# MTM1 (Mitochondrial carrier protein MTM1) in Saccharomyces cerevisiae

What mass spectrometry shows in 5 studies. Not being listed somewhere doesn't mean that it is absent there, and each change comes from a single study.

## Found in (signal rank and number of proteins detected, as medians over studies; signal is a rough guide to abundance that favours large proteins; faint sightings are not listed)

* cultured cells [#2600 of 3900 (2 studies)]

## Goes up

* whole-cell homogenate of Saccharomyces cerevisiae (strain SSY122) cells grown in SCD medium; 2 ug/ml tunicamycin (3 h) vs untreated: quantified only in tunicamycin (n=3)
* whole cells of Saccharomyces cerevisiae strain BY4741; oleate vs glucose as carbon source: 2.2-fold (n=4)

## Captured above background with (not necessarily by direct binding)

* streptavidin pull-downs of biotinylated proteins from isolated mitochondria of Saccharomyces cerevisiae; intermembrane space APEX vs no APEX, wild type: quantified only in WT IMS-APEX (n=4)